flu (Antigen 43), Escherichia coli

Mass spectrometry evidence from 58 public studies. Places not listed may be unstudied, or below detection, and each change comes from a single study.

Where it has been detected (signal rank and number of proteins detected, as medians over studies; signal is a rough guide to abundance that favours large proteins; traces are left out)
• adhered cells: no. 190 of 950 (1 study)
• biofilm: no. 390 of 2100 (2 studies, 59 to 730)
• cultured cells: no. 480 of 1900 (40 studies, middle half 250 to 780)
• cultured cells (Escherichia coli with Escherichia virus T7): no. 800 of 2700 (1 study)
• cultured cells (Escherichia coli with Escherichia phage hildybeyeler): no. 820 of 2400 (1 study)

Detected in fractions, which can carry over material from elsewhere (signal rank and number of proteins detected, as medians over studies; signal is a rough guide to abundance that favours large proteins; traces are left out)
• cultured cells, outer membrane: no. 7 of 400 (1 study)
• cultured cells, inclusion bodies: no. 63 of 1100 (1 study)
• cultured cells, membrane vesicles, gradient fraction 10: no. 130 of 1100 (1 study)
• cultured cells, membrane vesicles: no. 170 of 1500 (1 study)
• cultured cells, insoluble fraction: no. 200 of 2000 (2 studies, 20 to 380)
• culture medium (Escherichia phage lambda with Escherichia coli): no. 190 of 1500 (1 study)
• cultured cells, membranes: no. 220 of 1600 (2 studies, 21 to 410)
• cultured cells, membrane vesicles, gradient fraction 8: no. 240 of 2000 (1 study)
• cultured cells, membrane vesicles, gradient fraction 11: no. 270 of 1900 (1 study)
• cultured cells, extracellular vesicles: no. 170 of 580 (1 study)
• cultured cells, membrane vesicles, gradient fraction 7: no. 370 of 2000 (1 study)
• cultured cells, protein aggregates: no. 490 of 2400 (1 study)
• cultured cells, membrane vesicles, gradient fraction 6: no. 520 of 2000 (1 study)

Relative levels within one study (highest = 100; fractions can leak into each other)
• fractions of cultured cells: membrane vesicles 100, membrane vesicles, gradient fraction 10 100, membrane vesicles, gradient fraction 8 88, membrane vesicles, gradient fraction 11 72, down to membrane vesicles, gradient fraction 2 9
• fractions of cultured cells: Tris/SDS-soluble fraction 100, Tris/Triton X-100-soluble fraction 7

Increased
• ssrA deletion vs wild type, both with pMW118 vector [Escherichia coli BW25113 cultures carrying the pMW118 vector]: quantified only in ΔssrA (n=3)
• fur ryhB double deletion vs wild type, anaerobic growth [uropathogenic Escherichia coli CFT073 cells grown in MOPS glucose minimal medium]: 3.5x (n=3)
• exponential phase vs lag phase [Escherichia coli K-12 DH5α cells grown in M9LB medium]: 1.4x (n=3)
• nitroxoline-resistant mutant M1 vs wild type [Escherichia coli ATCC 25922 grown to early stationary phase in Mueller-Hinton broth]: 5.3x (n=4)
• nitroxoline-resistant mutant M7 vs wild type [Escherichia coli ATCC 25922 grown to early stationary phase in Mueller-Hinton broth]: 16x (n=4)
• nitroxoline-resistant mutant M10 vs wild type [Escherichia coli ATCC 25922 grown to early stationary phase in Mueller-Hinton broth]: 2.1x (n=4)
• 0.45 mM glyphosate from start (chronic) vs vehicle control [Escherichia coli K-12 MG1655 cultures in minimal medium]: 1.6x (n=3)
• 0.95 mM glyphosate from start (chronic) vs vehicle control [Escherichia coli K-12 MG1655 cultures in minimal medium]: 1.6x (n=3)
• evolved K4Me1 vs K4e parental strain, during mevalonate production [engineered formatotrophic Escherichia coli K4 strains carrying the mevalonate pathway plasmid]: 3.1x (n=4)
• evolved K4Me2 vs K4e parental strain, during mevalonate production [engineered formatotrophic Escherichia coli K4 strains carrying the mevalonate pathway plasmid]: 3.9x (n=4)

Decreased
• periplasmic hGH production (DsbA signal peptide) vs empty vector [Escherichia coli W3110 Δrha cells carrying a rhamnose-inducible expression vector, grown in LB]: 1.7x (n=3)
• periplasmic hGH production (OmpA signal peptide) vs empty vector [Escherichia coli W3110 Δrha cells carrying a rhamnose-inducible expression vector, grown in LB]: 1.8x (n=3)
• periplasmic hGH production (PhoA signal peptide) vs empty vector [Escherichia coli W3110 Δrha cells carrying a rhamnose-inducible expression vector, grown in LB]: 1.8x (n=3)
• fur deletion vs wild type, anaerobic growth [Escherichia coli K-12 MG1655 cells grown in MOPS glucose minimal medium]: 5.4x (n=3)
• relA spoT double mutant vs wild type [Escherichia coli MG1655 cultures grown to mid-log phase]: 3.2x (n=3)
• cystobactamid-resistant mutant vs wild type [Escherichia coli clinical isolate 1 cultured to early stationary phase]: 3.4x (n=4)
• ybjP deletion vs wild type, exponential phase [Escherichia coli BW25113 cells grown in Mueller Hinton broth, exponential phase]: 2.7x (n=3)
• tolC ybjP double deletion vs wild type, exponential phase [Escherichia coli BW25113 cells grown in Mueller Hinton broth, exponential phase]: 1.8x (n=3)
• ybjP deletion vs wild type, stationary phase [Escherichia coli BW25113 cells grown in Mueller Hinton broth, stationary phase]: 2.9x (n=3)
• tolC ybjP double deletion vs wild type, stationary phase [Escherichia coli BW25113 cells grown in Mueller Hinton broth, stationary phase]: 1.8x (n=3)
• 0.05 mM IPTG vs no IPTG, phaB plasmid [engineered E. coli strain MX203 cultures]: 6.9x (n=3)
• 0.5 mM IPTG vs no IPTG, phaB plasmid [engineered E. coli strain MX203 cultures]: 7.6x (n=3)

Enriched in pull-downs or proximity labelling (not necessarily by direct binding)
• RpoB-SPA pull-down vs untagged K12 mock pull-down [anti-FLAG pull-downs from Escherichia coli K12 lysate with TEV elution]: quantified only in RpoB bait (n=3, technical repeats)
• XP probe pull-down vs DMSO without probe [avidin pull-downs from Escherichia coli K12 cells]: 2.2x (n=4)
• PL6 probe enrichment vs DMSO [probe-labelled proteins enriched from live Escherichia coli K12 ΔpdxJ cells]: quantified only in PL6 (n=3)
• PL7 probe enrichment vs DMSO [probe-labelled proteins enriched from live Escherichia coli K12 ΔpdxJ cells]: quantified only in PL7 (n=3)

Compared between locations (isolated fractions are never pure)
• Tris/SDS-soluble fraction vs Tris-soluble fraction [Escherichia coli K-12 MG1655 cells grown in LB to early stationary phase]: quantified only in SDS-soluble (n=3)